Title: beta-ketoacyl-[acyl-carrier-protein] synthase I (CELE_F10G8.9) in Caenorhabditis elegans

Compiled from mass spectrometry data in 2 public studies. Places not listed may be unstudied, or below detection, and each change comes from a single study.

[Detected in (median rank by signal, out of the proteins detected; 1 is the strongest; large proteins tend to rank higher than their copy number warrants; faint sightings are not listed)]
whole animal | rank 3800 of 6000 (1 study)

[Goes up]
cisplatin (300 ug/ml, 6 h) vs untreated, in 1-day-old adult Caenorhabditis elegans wild-type worms: 1.4-fold (n=4)
cisplatin (300 ug/ml, 6 h) vs untreated, in sek-1 mutants, in 1-day-old adult Caenorhabditis elegans sek-1 mutant worms: 1.4-fold (n=4)